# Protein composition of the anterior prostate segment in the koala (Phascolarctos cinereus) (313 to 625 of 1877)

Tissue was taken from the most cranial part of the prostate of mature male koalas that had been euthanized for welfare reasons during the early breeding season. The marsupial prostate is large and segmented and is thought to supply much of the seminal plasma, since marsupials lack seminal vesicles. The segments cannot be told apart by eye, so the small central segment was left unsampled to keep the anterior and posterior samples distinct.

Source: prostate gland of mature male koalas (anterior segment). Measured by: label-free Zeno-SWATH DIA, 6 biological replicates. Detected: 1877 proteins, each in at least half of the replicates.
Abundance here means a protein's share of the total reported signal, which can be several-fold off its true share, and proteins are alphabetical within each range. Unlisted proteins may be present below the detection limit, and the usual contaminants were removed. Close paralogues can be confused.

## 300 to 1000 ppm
gene	protein
ACAA2	3-ketoacyl-CoA thiolase, mitochondrial isoform X2
ACADVL	Very long-chain specific acyl-CoA dehydrogenase, mitochondrial
ACBD3	Golgi resident protein GCP60
ACTR2	Actin-related protein 2
AKR1A1	Aldo-keto reductase family 1 member A1
ALDH1A3	Aldehyde dehydrogenase
ALDH2	Aldehyde dehydrogenase, mitochondrial
ALDH9A1	4-trimethylaminobutyraldehyde dehydrogenase
ALDOC	Fructose-bisphosphate aldolase
ARF1	ADP-ribosylation factor
ARPC4	Actin-related protein 2/3 complex subunit 4
ARPC5	Actin-related protein 2/3 complex subunit 5
ATP1B1	Sodium/potassium-transporting ATPase subunit beta
ATP5C1	ATP synthase subunit gamma
ATP5F1	ATP synthase subunit b
ATP5I	ATP synthase subunit e, mitochondrial
ATP5J2	ATP synthase subunit f, mitochondrial
BAG3	BAG family molecular chaperone regulator 3
CAMK2D	Calcium/calmodulin-dependent protein kinase type II subunit delta
CAPZA1	F-actin-capping protein subunit alpha
CAV1	Caveolin
CCT3	T-complex protein 1 subunit gamma
CCT8	T-complex protein 1 subunit theta
CIRBP	Cold-inducible RNA-binding protein
CKAP4	Cytoskeleton-associated protein 4
CLIC4	Chloride intracellular channel protein
CLU	Clusterin
CO2	Cytochrome c oxidase subunit 2
COMT	Catechol O-methyltransferase
CS	Citrate synthase
CTSB	Cathepsin B
CYFIP1	Cytoplasmic FMR1-interacting protein
DDOST	Dolichyl-diphosphooligosaccharide--protein glycosyltransferase 48 kDa subunit
DDX39B	Spliceosome RNA helicase DDX39B
DLD	Dihydrolipoyl dehydrogenase
ECM1	extracellular matrix protein 1
EEF1G	Elongation factor 1-gamma
EHD1	EH domain-containing protein 1
EIF4A1	Eukaryotic initiation factor 4A-I
EIF5A	Eukaryotic translation initiation factor 5A
EZR	Ezrin
FARSB	phenylalanine--tRNA ligase
FGB	Fibrinogen beta chain
FGG	Fibrinogen gamma chain isoform X2
GDI2	Rab GDP dissociation inhibitor
GNAO1	Guanine nucleotide-binding protein G(o) subunit alpha
HDGF	Hepatoma-derived growth factor isoform X1
HNRNPA3	Heterogeneous nuclear ribonucleoprotein A3 isoform X1
HNRNPAB	Heterogeneous nuclear ribonucleoprotein A/B isoform X1
HNRNPM	Heterogeneous nuclear ribonucleoprotein M isoform X4
HNRNPUL2	Heterogeneous nuclear ribonucleoprotein U-like protein 2
HYOU1	Hypoxia up-regulated protein 1
IMMT	MICOS complex subunit MIC60
ITGA1	Integrin alpha-1 isoform X1
ITIH3	Inter-alpha-trypsin inhibitor heavy chain H3
KANK2	KN motif and ankyrin repeat domain-containing protein 2
KHSRP	Far upstream element-binding protein 2 isoform X1
LAMP1	Lysosome-associated membrane glycoprotein 1
LMAN1	protein ERGIC-53
LMOD1	leiomodin-1
LOC110195567	RNA-binding protein 14 isoform X1
LOC110198798	ES1 protein homolog, mitochondrial-like isoform X2
LOC110205587	Galectin
LOC110216206	TRPM8 channel-associated factor 2-like
LOC110217707	Cytochrome c oxidase subunit 7A2, mitochondrial
LOC110217777	Calcium-binding mitochondrial carrier protein SCaMC-1-like
LOC110218028	40S ribosomal protein S4
LOC110220573	DnaJ homolog subfamily A member 1
LOC110221072	NADH-cytochrome b5 reductase
LRRC47	Leucine-rich repeat-containing protein 47
LTA4H	Leukotriene A(4) hydrolase
MAP4	Microtubule-associated protein
MATR3	matrin-3
MME	Neprilysin
NDUFA4	Cytochrome c oxidase subunit NDUFA4
NHLRC2	NHL repeat-containing protein 2
PCYOX1	Prenylcysteine oxidase 1
PDHB	Pyruvate dehydrogenase E1 component subunit beta
PDLIM7	PDZ and LIM domain protein 7
PDXDC1	pyridoxal-dependent decarboxylase domain-containing protein 1
PGM1	Phosphoglucomutase-1
PRKCSH	Glucosidase 2 subunit beta
PRPS2	Ribose-phosphate pyrophosphokinase 2
PSMA4	Proteasome subunit alpha type
PTGIS	Prostacyclin synthase
RAB11A	Ras-related protein Rab-11A
RAB18	Ras-related protein Rab-18
RAB5C	small monomeric GTPase
RACK1	Small ribosomal subunit protein RACK1
RC3H1	RING-type E3 ubiquitin transferase
RPL10	Large ribosomal subunit protein uL16
RPL10A	Ribosomal protein
RPL13	60S ribosomal protein L13
RPL13A	Large ribosomal subunit protein uL13
RPL14	Large ribosomal subunit protein eL14
RPL21	Large ribosomal subunit protein eL21
RPL23	Large ribosomal subunit protein uL14
RPL26	Large ribosomal subunit protein uL24
RPL31	Large ribosomal subunit protein eL31
RPL34	Large ribosomal subunit protein eL34
RPL6	Large ribosomal subunit protein eL6
RPS11	Small ribosomal subunit protein uS17
RPS13	Small ribosomal subunit protein uS15
RPS17	Small ribosomal subunit protein eS17
RPS2	Small ribosomal subunit protein uS5
RPS28	Small ribosomal subunit protein eS28
RPS3	Small ribosomal subunit protein uS3
RPS3A	Small ribosomal subunit protein eS1
RPS7	40S ribosomal protein S7
RPSA	Small ribosomal subunit protein uS2
RRAS	ras-related protein R-Ras
SELENBP1	Methanethiol oxidase
SEPT11	Septin
SEPT7	Septin
SET	Protein SET
SF3B3	Splicing factor 3B subunit 3
SFPQ	Splicing factor, proline- and glutamine-rich
SLC25A3	Solute carrier family 25 member 3
SLMAP	sarcolemmal membrane-associated protein
SOD1	Superoxide dismutase
SPCS3	Signal peptidase complex subunit 3
SPTAN1	Spectrin alpha chain, non-erythrocytic 1 isoform X2
SRSF2	Serine/arginine-rich splicing factor 2
SRSF6	Serine/arginine-rich splicing factor 6
ST13	Hsc70-interacting protein isoform X1
STIP1	Stress-induced-phosphoprotein 1
STOM	Erythrocyte band 7 integral membrane protein isoform X1
TES	Testin
TMED10	Transmembrane emp24 domain-containing protein 10
TOP2B	DNA topoisomerase 2
TPD52L2	Tumor protein D54 isoform X7
TRAP1	Heat shock protein 75 kDa, mitochondrial isoform X1
TUFM	Elongation factor Tu
USP5	Ubiquitin carboxyl-terminal hydrolase
VAT1	Synaptic vesicle membrane protein VAT-1 homolog
VCP	Transitional endoplasmic reticulum ATPase
VDAC1	Non-selective voltage-gated ion channel VDAC1
YWHAB	14-3-3 protein beta/alpha
ZG16B	Zymogen granule protein 16 homolog B

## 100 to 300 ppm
symbol	description
ACADM	Medium-chain specific acyl-CoA dehydrogenase, mitochondrial
ACAT1	Acetyl-CoA acetyltransferase, mitochondrial
ACY1	N-acyl-aliphatic-L-amino acid amidohydrolase
ADD3	Gamma-adducin isoform X1
AHCY	Adenosylhomocysteinase
AKAP12	A-kinase anchor protein 12
ALDH1A2	Retinal dehydrogenase 2
ALDH4A1	Multifunctional fusion protein
ALDH6A1	methylmalonate-semialdehyde dehydrogenase (CoA acylating)
ANO10	Anoctamin
ANXA11	Annexin
ARHGDIA	Rho GDP-dissociation inhibitor 1
ARPC2	Arp2/3 complex 34 kDa subunit
ARPC3	Actin-related protein 2/3 complex subunit 3
ATP2A2	Calcium-transporting ATPase
ATP5L	ATP synthase subunit
ATP6V1A	H(+)-transporting two-sector ATPase
ATPIF1	ATPase inhibitor, mitochondrial
B2M	Beta-2-microglobulin
BCAP31	B-cell receptor-associated protein
BUB3	Mitotic checkpoint protein BUB3
CALU	Calumenin
CAND1	Cullin-associated NEDD8-dissociated protein 1
CAP2	Adenylyl cyclase-associated protein
CAPN2	Calpain-2 catalytic subunit
CCT5	T-complex protein 1 subunit epsilon
CDC42	Cell division control protein 42 homolog
CHID1	Chitinase domain-containing protein 1
CLTC	Clathrin heavy chain
COPA	Coatomer subunit alpha
COPB2	Coatomer subunit beta'
CORO1B	Coronin
CPE	Carboxypeptidase E
CRMP1	dihydropyrimidinase-related protein 1
CRYZ	Quinone oxidoreductase
CTNNB1	Catenin beta-1
DARS	Aspartate--tRNA ligase, cytoplasmic
DDX17	RNA helicase
DECR1	2,4-dienoyl-CoA reductase [(3E)-enoyl-CoA-producing]
DKC1	H/ACA ribonucleoprotein complex subunit DKC1
ECHS1	Enoyl-CoA hydratase, mitochondrial
ECI1	Enoyl-CoA delta isomerase 1, mitochondrial isoform X2
EEF1B2	Elongation factor 1-beta
EEF1D	Elongation factor 1-delta
EIF4A2	Eukaryotic initiation factor 4A-II
EIF4A3	Eukaryotic initiation factor 4A-III
EIF5	Eukaryotic translation initiation factor 5
EML2	Echinoderm microtubule-associated protein-like 2 isoform X3
EPHX1	Epoxide hydrolase
FAM98B	protein FAM98B
FARSA	phenylalanine--tRNA ligase
FBLN5	Fibulin-5
FERMT2	Fermitin family homolog 2 isoform X4
FGA	Fibrinogen alpha chain
FN1	Fibronectin
FUS	RNA-binding protein FUS
GANC	Neutral alpha-glucosidase C
GC	Vitamin D-binding protein
GCLC	Glutamate--cysteine ligase
GCN1	eIF-2-alpha kinase activator GCN1
GLO1	Lactoylglutathione lyase
GMPPB	mannose-1-phosphate guanylyltransferase
GNB2	Guanine nucleotide-binding protein G(I)/G(S)/G(T) subunit beta-2
GNPDA2	Glucosamine-6-phosphate isomerase
GSTO1	Glutathione S-transferase omega
HADH	3-hydroxyacyl-CoA dehydrogenase
HAGH	Hydroxyacylglutathione hydrolase, mitochondrial
HARS	Histidine--tRNA ligase, cytoplasmic
HEXB	Beta-hexosaminidase
HK1	Hexokinase-1
HNMT	Histamine N-methyltransferase
HNRNPR	Heterogeneous nuclear ribonucleoprotein R isoform X2
HSPA9	Stress-70 protein, mitochondrial
IDH1	Isocitrate dehydrogenase
IER3IP1	Immediate early response 3-interacting protein 1
IQGAP2	Ras GTPase-activating-like protein IQGAP2 isoform X2
ITGA5	Integrin alpha-5
KPNB1	Importin subunit beta-1
LIMS2	LIM and senescent cell antigen-like-containing domain protein
LMAN2	Vesicular integral-membrane protein VIP36
LMNB1	Lamin-B1
LOC110192822	Heterogeneous nuclear ribonucleoprotein H isoform X3
LOC110193476	Cytochrome b-c1 complex subunit 2, mitochondrial
LOC110197834	Venom metalloproteinase inhibitor DM43-like isoform X2
LOC110206557	Cytochrome c oxidase subunit 5B, mitochondrial
LOC110207990	Large ribosomal subunit protein uL22
LOC110209480	Glutathione S-transferase omega
LOC110214368	Cytochrome c1, heme protein, mitochondrial
LOC110214856	Amine oxidase
LOC110217023	Cytochrome b-c1 complex subunit 1, mitochondrial
LOC110223057	S-(hydroxymethyl)glutathione dehydrogenase
MTAP	S-methyl-5'-thioadenosine phosphorylase
NAXE	NAD(P)H-hydrate epimerase
NID1	Nidogen-1
NNT	proton-translocating NAD(P)(+) transhydrogenase
NPEPPS	Aminopeptidase
NQO1	NAD(P)H dehydrogenase [quinone] 1
PARVA	Alpha-parvin isoform X2
PDHA1	Pyruvate dehydrogenase E1 component subunit alpha
PDLIM3	PDZ and LIM domain protein 3
PDLIM4	PDZ and LIM domain protein 4
PFKL	ATP-dependent 6-phosphofructokinase
PGRMC2	Membrane-associated progesterone receptor component 2
PHB	Prohibitin
PHB2	Prohibitin
PLGRKT	Plasminogen receptor (KT)
PPP1CB	Serine/threonine-protein phosphatase
PPP2R1A	Serine/threonine-protein phosphatase 2A 65 kDa regulatory subunit A alpha isoform
PRDX3	Thioredoxin-dependent peroxide reductase, mitochondrial
PRDX4	thioredoxin-dependent peroxiredoxin
PRDX6	Peroxiredoxin-6
PSAP	Prosaposin
PSMA1	Proteasome subunit alpha type
PSMA3	Proteasome subunit alpha type
PSMA7	Proteasome subunit alpha type
PSMC3	26S protease regulatory subunit 6A isoform X1
PSMC5	26S proteasome regulatory subunit 8
PTBP1	Polypyrimidine tract-binding protein 1
PTGR1	Prostaglandin reductase 1
RAB1A	Ras-related protein Rab-1A
RAB3D	Ras-related protein Rab-3
RAB5B	small monomeric GTPase
RAC1	Ras-related C3 botulinum toxin substrate 1
RBMX	RNA-binding motif protein, X chromosome isoform X1
RCC2	Protein RCC2
RPL15	Ribosomal protein L15
RPL22	Large ribosomal subunit protein eL22
RPL24	Large ribosomal subunit protein eL24
RPL27	60S ribosomal protein L27
RPL27A	Large ribosomal subunit protein uL15
RPL3	Large ribosomal subunit protein uL3
RPL35	Large ribosomal subunit protein uL29
RPL5	60S ribosomal protein L5 isoform X1
RPL7	Large ribosomal subunit protein uL30
RPL8	Large ribosomal subunit protein uL2
RPS12	40S ribosomal protein S12
RPS14	Small ribosomal subunit protein uS11
RPS15	Small ribosomal subunit protein uS19
RPS16	40S ribosomal protein S16
RPS19	Small ribosomal subunit protein eS19
RPS24	40S ribosomal protein S24
RPS9	Small ribosomal subunit protein uS4
RTCB	RNA-splicing ligase RtcB homolog
RTN3	Reticulon
S100A4	Protein S100
SAMM50	Sorting and assembly machinery component 50 homolog
SAR1A	Small COPII coat GTPase SAR1A
SARNP	SAP domain-containing ribonucleoprotein isoform X2
SEPT2	Septin
SEPT8	Septin-8
SEPT9	Septin-9 isoform X2
SERPIND1	Heparin cofactor 2
SH3BGRL	SH3 domain-binding glutamic acid-rich-like protein
SSB	Lupus La protein
STAT1	Signal transducer and activator of transcription
SUB1	Activated RNA polymerase II transcriptional coactivator p15
SUCLG2	Succinate--CoA ligase
SURF4	Surfeit locus protein 4
SYNPO2	Synaptopodin-2 isoform X1
TCP1	T-complex protein 1 subunit alpha
TGFBI	Transforming growth factor-beta-induced protein ig-h3
THY1	Thy-1 membrane glycoprotein
TNXB	Tenascin-X isoform X3
TPM3	Tropomyosin alpha-3 chain isoform X8
TPT1	Translationally-controlled tumor protein
TRIM28	Transcription intermediary factor 1-beta
UBE2N	E2 ubiquitin-conjugating enzyme
UBE2V2	Ubiquitin-conjugating enzyme E2 variant 2
UMPS	Uridine 5'-monophosphate synthase
UROD	Uroporphyrinogen decarboxylase
VDAC2	Voltage-dependent anion-selective channel protein 2
VDAC3	Voltage-dependent anion-selective channel protein 3
VILL	villin-like protein
XPO1	Exportin-1